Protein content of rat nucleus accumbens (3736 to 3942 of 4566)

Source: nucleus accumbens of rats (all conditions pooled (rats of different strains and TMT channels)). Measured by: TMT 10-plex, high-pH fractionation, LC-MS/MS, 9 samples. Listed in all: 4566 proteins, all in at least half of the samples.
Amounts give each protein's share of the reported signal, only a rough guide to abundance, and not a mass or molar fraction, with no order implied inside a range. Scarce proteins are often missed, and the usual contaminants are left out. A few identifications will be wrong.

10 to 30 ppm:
{"gene": "Abcb10", "protein name": "ATP-binding cassette sub-family B member 10, mitochondrial"}
{"gene": "Abhd17b", "protein name": "Alpha/beta hydrolase domain-containing protein 17B"}
{"gene": "Acsl4", "protein name": "Long-chain-fatty-acid--CoA ligase 4"}
{"gene": "Adpgk", "protein name": "ADP-dependent glucokinase"}
{"gene": "Apc", "protein name": "Adenomatous polyposis coli protein"}
{"gene": "Arhgef17", "protein name": "Rho guanine nucleotide exchange factor 17"}
{"gene": "Babam1", "protein name": "BRISC and BRCA1-A complex member 1"}
{"gene": "Brap", "protein name": "BRCA1-associated protein"}
{"gene": "Brcc3", "protein name": "Lys-63-specific deubiquitinase BRCC36"}
{"gene": "Brinp3", "protein name": "BMP/retinoic acid-inducible neural-specific protein 3"}
{"gene": "Camk2n1/Camk2n2", "protein name": "Calcium/calmodulin-dependent protein kinase II inhibitor 1"}
{"gene": "Camsap1", "protein name": "Calmodulin-regulated spectrin-associated protein 1"}
{"gene": "Cdc16", "protein name": "CDC16 cell division cycle 16 homolog (S. cerevisiae)"}
{"gene": "Cetn2", "protein name": "Centrin 2"}
{"gene": "Cnnm2", "protein name": "Metal transporter CNNM2"}
{"gene": "Commd9", "protein name": "COMM domain containing 9"}
{"gene": "Cox7b", "protein name": "Cytochrome c oxidase subunit 7B, mitochondrial"}
{"gene": "Csmd2", "protein name": "CUB and Sushi multiple domains 2"}
{"gene": "Cyth1", "protein name": "Cytohesin-1"}
{"gene": "Dcun1d5", "protein name": "DCN1-like protein 5"}
{"gene": "Dgki", "protein name": "Diacylglycerol kinase iota"}
{"gene": "Dhrs1", "protein name": "Dehydrogenase/reductase SDR family member 1"}
{"gene": "Dpy19l1", "protein name": "Protein C-mannosyl-transferase DPY19L1"}
{"gene": "Eif6", "protein name": "Eukaryotic translation initiation factor 6"}
{"gene": "Entpd2", "protein name": "Ectonucleoside triphosphate diphosphohydrolase 2"}
{"gene": "Fam171a1", "protein name": "Family with sequence similarity 171, member A1"}
{"gene": "Fam98a", "protein name": "Protein FAM98A"}
{"gene": "Flnc", "protein name": "Filamin-C"}
{"gene": "Foxred1", "protein name": "FAD-dependent oxidoreductase domain-containing protein 1"}
{"gene": "Galns", "protein name": "N-acetylgalactosamine-6-sulfatase"}
{"gene": "Gatad2b", "protein name": "GATA zinc finger domain containing 2B"}
{"gene": "Gfus", "protein name": "GDP-L-fucose synthase"}
{"gene": "Ggt1", "protein name": "Glutathione hydrolase 1 proenzyme"}
{"gene": "Gid8", "protein name": ""}
{"gene": "Gtf3c1", "protein name": "General transcription factor 3C polypeptide 1"}
{"gene": "Hdac5", "protein name": "Histone deacetylase"}
{"gene": "Hsd17b8", "protein name": "(3R)-3-hydroxyacyl-CoA dehydrogenase"}
{"gene": "Htatip2", "protein name": "Protein HTATIP2"}
{"gene": "Ift81", "protein name": "Intraflagellar transport protein 81 homolog"}
{"gene": "Lactb", "protein name": "Serine beta-lactamase-like protein LACTB, mitochondrial"}
{"gene": "Lin7c", "protein name": "Protein lin-7 homolog C"}
{"gene": "Lmbrd2", "protein name": "LMBR1 domain containing 2"}
{"gene": "Lsm14b", "protein name": "LSM family member 14B"}
{"gene": "Mars2", "protein name": "Methionine--tRNA ligase, mitochondrial"}
{"gene": "Mbd3", "protein name": "Methyl-CpG binding domain protein 3"}
{"gene": "Mef2d", "protein name": "Myocyte-specific enhancer factor 2D"}
{"gene": "Mtcl1", "protein name": "Microtubule crosslinking factor 1"}
{"gene": "Mtss2", "protein name": "MTSS I-BAR domain containing 2"}
{"gene": "Ndufaf1", "protein name": "Complex I intermediate-associated protein 30, mitochondrial"}
{"gene": "Ndufaf5", "protein name": "Arginine-hydroxylase NDUFAF5, mitochondrial"}
{"gene": "Nipal3", "protein name": "NIPA-like domain containing 3"}
{"gene": "Pip4p1", "protein name": "Type 1 phosphatidylinositol 4,5-bisphosphate 4-phosphatase"}
{"gene": "Plekho2", "protein name": "Pleckstrin homology domain containing O2"}
{"gene": "Pnoc", "protein name": "Prepronociceptin"}
{"gene": "Polr2a", "protein name": "DNA-directed RNA polymerase"}
{"gene": "Prickle2", "protein name": ""}
{"gene": "Prr7", "protein name": "Proline-rich protein 7"}
{"gene": "Ptrh2", "protein name": ""}
{"gene": "Rasgef1a", "protein name": "RasGEF domain family, member 1A"}
{"gene": "Renbp", "protein name": "N-acylglucosamine 2-epimerase"}
{"gene": "Retsat", "protein name": "All-trans-retinol 13,14-reductase"}
{"gene": "RGD1560784", "protein name": ""}
{"gene": "Rpl28", "protein name": "Large ribosomal subunit protein eL28"}
{"gene": "Scaf8", "protein name": "SR-related and CTD-associated factor 8"}
{"gene": "Selenof", "protein name": "Selenoprotein F"}
{"gene": "Sf3a2", "protein name": "Splicing factor 3A subunit 2"}
{"gene": "Slc24a2", "protein name": "Sodium/potassium/calcium exchanger 2"}
{"gene": "Slc30a1", "protein name": "Proton-coupled zinc antiporter SLC30A1"}
{"gene": "Sphk2", "protein name": ""}
{"gene": "Stard5", "protein name": "StAR-related lipid transfer protein 5"}
{"gene": "Tcof1", "protein name": "Treacle ribosome biogenesis factor 1"}
{"gene": "Tiam2", "protein name": "TIAM Rac1 associated GEF 2"}
{"gene": "Tm9sf4", "protein name": "Transmembrane 9 superfamily member 4"}
{"gene": "Tmeff2", "protein name": "Transmembrane protein with EGF-like and two follistatin-like domains 2"}
{"gene": "Tmem163", "protein name": "Transmembrane protein 163"}
{"gene": "Tmem245", "protein name": "Transmembrane protein 245"}
{"gene": "Tmem33", "protein name": "Transmembrane protein 33"}
{"gene": "Tsr2", "protein name": ""}
{"gene": "Ttll12", "protein name": "Tubulin tyrosine ligase like 12"}
{"gene": "Txnl4a", "protein name": "Thioredoxin-like protein"}
{"gene": "Ubqln4", "protein name": "Ubiquilin-4"}
{"gene": "Uck1", "protein name": "Uridine-cytidine kinase"}
{"gene": "Unc13c", "protein name": "Protein unc-13 homolog C"}
{"gene": "Usp31", "protein name": "ubiquitinyl hydrolase 1"}
{"gene": "Vwa1", "protein name": "von Willebrand factor A domain-containing protein 1"}
{"gene": "Washc5", "protein name": "WASH complex subunit 5"}
{"gene": "Wbp11", "protein name": "WW domain-binding protein 11"}
{"gene": "Zfand2b", "protein name": "AN1-type zinc finger protein 2B"}

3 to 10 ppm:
{"gene name": "Apod", "protein name": "Apolipoprotein D"}
{"gene name": "Arfip1", "protein name": "Arfaptin-1"}
{"gene name": "Arg2", "protein name": "Arginase-2, mitochondrial"}
{"gene name": "Arhgap12", "protein name": "Rho GTPase-activating protein 12"}
{"gene name": "Arhgef1", "protein name": "Rho guanine nucleotide exchange factor 1"}
{"gene name": "Arhgef18", "protein name": "Rho/Rac guanine nucleotide exchange factor 18"}
{"gene name": "Arsb", "protein name": "Arylsulfatase B"}
{"gene name": "Asap2", "protein name": "ArfGAP with SH3 domain, ankyrin repeat and PH domain 2"}
{"gene name": "Atg16l1", "protein name": "Autophagy-related protein 16-1"}
{"gene name": "Aup1", "protein name": "Lipid droplet-regulating VLDL assembly factor AUP1"}
{"gene name": "Bag4", "protein name": ""}
{"gene name": "Cadps", "protein name": ""}
{"gene name": "Capn7", "protein name": "Calpain-7"}
{"gene name": "Ccdc32", "protein name": "Coiled-coil domain-containing protein 32"}
{"gene name": "Ccdc47", "protein name": "PAT complex subunit CCDC47"}
{"gene name": "Cd320", "protein name": "CD320 antigen"}
{"gene name": "Cdh6", "protein name": "Cadherin-6"}
{"gene name": "Celf5", "protein name": "CUGBP, Elav-like family member 5"}
{"gene name": "Chmp2b", "protein name": "Charged multivesicular body protein 2B"}
{"gene name": "Clcn6", "protein name": "Chloride channel protein"}
{"gene name": "Clptm1", "protein name": ""}
{"gene name": "Cnnm1", "protein name": "Metal transporter"}
{"gene name": "Cntn5", "protein name": "Contactin-5"}
{"gene name": "Cops8", "protein name": "COP9 signalosome complex subunit 8"}
{"gene name": "Csnk1a1", "protein name": "Casein kinase I isoform alpha"}
{"gene name": "Dcakd", "protein name": "Dephospho-CoA kinase domain-containing protein"}
{"gene name": "Dcun1d3", "protein name": "DCN1-like protein 3"}
{"gene name": "Decr1", "protein name": "2,4-dienoyl-CoA reductase [(3E)-enoyl-CoA-producing], mitochondrial"}
{"gene name": "Dhx36", "protein name": "ATP-dependent DNA/RNA helicase DHX36"}
{"gene name": "Dip2a", "protein name": "Disco-interacting protein 2 homolog A"}
{"gene name": "Dnajb12", "protein name": "DnaJ (Hsp40) homolog, subfamily B, member 12"}
{"gene name": "Dock7", "protein name": "Dedicator of cytokinesis 7"}
{"gene name": "Eif2b2", "protein name": "Translation initiation factor eIF2B subunit beta"}
{"gene name": "Enpp4", "protein name": "bis(5'-adenosyl)-triphosphatase"}
{"gene name": "Erlin1", "protein name": "Erlin-1"}
{"gene name": "Exosc8", "protein name": "Exosome complex component RRP43"}
{"gene name": "Fadd", "protein name": "FAS-associated death domain protein"}
{"gene name": "Gba2", "protein name": "Non-lysosomal glucosylceramidase"}
{"gene name": "Gdpd5", "protein name": "Glycerophosphodiester phosphodiesterase domain containing 5"}
{"gene name": "Get4", "protein name": "Sad1 and UNC84 domain containing 1"}
{"gene name": "Glipr2", "protein name": "GLI pathogenesis-related 2"}
{"gene name": "Glrx2", "protein name": "Glutaredoxin-2, mitochondrial"}
{"gene name": "Gnai3", "protein name": "Guanine nucleotide-binding protein G(i) subunit alpha-3"}
{"gene name": "Golm2", "protein name": "Protein GOLM2"}
{"gene name": "Gprc5b", "protein name": "G protein-coupled receptor, class C, group 5, member B"}
{"gene name": "Grb14", "protein name": "Growth factor receptor-bound protein 14"}
{"gene name": "Grk3", "protein name": "G protein-coupled receptor kinase 3"}
{"gene name": "H1-5", "protein name": "Histone H1.5"}
{"gene name": "H1f10", "protein name": "H1.10 linker histone"}
{"gene name": "Homer3", "protein name": "Homer protein homolog 3"}
{"gene name": "Hspbp1", "protein name": "Hsp70-binding protein 1"}
{"gene name": "Insig2", "protein name": "Insulin-induced gene 2 protein"}
{"gene name": "Kank4", "protein name": "KN motif and ankyrin repeat domains 4"}
{"gene name": "Kit", "protein name": "Tyrosine-protein kinase receptor"}
{"gene name": "Ksr1", "protein name": "non-specific serine/threonine protein kinase"}
{"gene name": "LOC361985", "protein name": "Protein C1orf43 homolog"}
{"gene name": "Lpcat1", "protein name": "Lysophosphatidylcholine acyltransferase 1"}
{"gene name": "Lrrc4b", "protein name": "Leucine-rich repeat-containing protein 4B"}
{"gene name": "Lrrtm3", "protein name": "Leucine-rich repeat transmembrane neuronal protein 3"}
{"gene name": "Map2k6", "protein name": "mitogen-activated protein kinase kinase"}
{"gene name": "Miga2", "protein name": "Mitoguardin 2"}
{"gene name": "Mms19", "protein name": "MMS19 nucleotide excision repair protein"}
{"gene name": "Mrps31", "protein name": "Small ribosomal subunit protein mS31"}
{"gene name": "Mtmr12", "protein name": "Myotubularin-related protein 12"}
{"gene name": "Mtus2", "protein name": "RGD1562533 protein"}
{"gene name": "Mvb12b", "protein name": "Multivesicular body subunit 12B"}
{"gene name": "Mvk", "protein name": "Mevalonate kinase"}
{"gene name": "Nav3", "protein name": "Neuron navigator 3"}
{"gene name": "Nek7", "protein name": "Serine/threonine-protein kinase Nek7"}
{"gene name": "Nhlrc2", "protein name": "NHL repeat-containing protein 2"}
{"gene name": "Nif3l1", "protein name": "NIF3-like protein 1"}
{"gene name": "Nrbp1", "protein name": "Nuclear receptor-binding protein"}
{"gene name": "Nudt5", "protein name": "ADP-sugar pyrophosphatase"}
{"gene name": "Nup155", "protein name": "Nuclear pore complex protein Nup155"}
{"gene name": "Nup205", "protein name": "Nucleoporin 205"}
{"gene name": "Ogfod1", "protein name": "Prolyl 3-hydroxylase OGFOD1"}
{"gene name": "Optn", "protein name": "Optineurin"}
{"gene name": "Otulin", "protein name": "ubiquitinyl hydrolase 1"}
{"gene name": "Papss1", "protein name": "3'-phosphoadenosine 5'-phosphosulfate synthase 1"}
{"gene name": "Pard3", "protein name": "Partitioning defective 3 homolog"}
{"gene name": "Pcdh17", "protein name": "Protocadherin 17"}
{"gene name": "Pde12", "protein name": "2',5'-phosphodiesterase 12"}
{"gene name": "Peg3", "protein name": "Paternally-expressed gene 3 protein"}
{"gene name": "Phlpp1", "protein name": "PH domain leucine-rich repeat protein phosphatase 1"}
{"gene name": "Phyh", "protein name": "Phytanoyl-CoA dioxygenase, peroxisomal"}
{"gene name": "Pisd", "protein name": "Phosphatidylserine decarboxylase proenzyme, mitochondrial"}
{"gene name": "Ppp1r14c", "protein name": "Protein phosphatase 1 regulatory subunit 14C"}
{"gene name": "Ppp2r2b", "protein name": "Serine/threonine-protein phosphatase 2A 55 kDa regulatory subunit B beta isoform"}
{"gene name": "Ppp4c", "protein name": "Serine/threonine-protein phosphatase 4 catalytic subunit"}
{"gene name": "Prelid3a", "protein name": "PRELI domain containing 3A"}
{"gene name": "Rbm45", "protein name": "RNA-binding protein 45"}
{"gene name": "RGD1559909", "protein name": ""}
{"gene name": "Rpap3", "protein name": "RNA polymerase II-associated protein 3"}
{"gene name": "Sbds", "protein name": "Ribosome maturation protein SBDS"}
{"gene name": "Sema4f", "protein name": "Semaphorin-4F"}
{"gene name": "Shc2", "protein name": "SHC-transforming protein 2"}
{"gene name": "Slc25a51", "protein name": "Mitochondrial nicotinamide adenine dinucleotide transporter SLC25A51"}
{"gene name": "Slc4a1ap", "protein name": "Solute carrier family 4 member 1 adaptor protein"}
{"gene name": "Slc4a8", "protein name": "Electroneutral sodium bicarbonate exchanger 1"}
{"gene name": "Slc9a6", "protein name": "Sodium/hydrogen exchanger 6"}
{"gene name": "Slc9a7", "protein name": "Sodium/hydrogen exchanger"}
{"gene name": "Smyd5", "protein name": "Protein-lysine N-trimethyltransferase SMYD5"}
{"gene name": "Snrpb/Snrpn", "protein name": "Small nuclear ribonucleoprotein-associated protein B"}
{"gene name": "Snta1", "protein name": "Alpha-1-syntrophin"}
{"gene name": "Ssrp1", "protein name": "FACT complex subunit SSRP1"}
{"gene name": "Stat3", "protein name": "Signal transducer and activator of transcription 3"}
{"gene name": "Tbc1d10a", "protein name": "TBC1 domain family, member 10a"}
{"gene name": "Tmem160", "protein name": ""}
{"gene name": "Tor1aip1", "protein name": "Torsin-1A-interacting protein 1"}
{"gene name": "Tp53rkb", "protein name": "non-specific serine/threonine protein kinase"}
{"gene name": "Ttc8", "protein name": "Tetratricopeptide repeat protein 8"}
{"gene name": "Ttc9c", "protein name": "Tetratricopeptide repeat protein 9C"}
{"gene name": "Ttl", "protein name": "Tubulin--tyrosine ligase"}
{"gene name": "Unk", "protein name": "Unk zinc finger"}
{"gene name": "Wdr12", "protein name": "Ribosome biogenesis protein WDR12"}
{"gene name": "Zdbf2", "protein name": "Zinc finger, DBF-type containing 2"}
{"gene name": "Zfand6", "protein name": "AN1-type zinc finger protein 6"}
{"gene name": "Zw10", "protein name": "Centromere/kinetochore protein zw10 homolog"}
{"gene name": "Zyg11b", "protein name": "Zyg-11 family member B, cell cycle regulator"}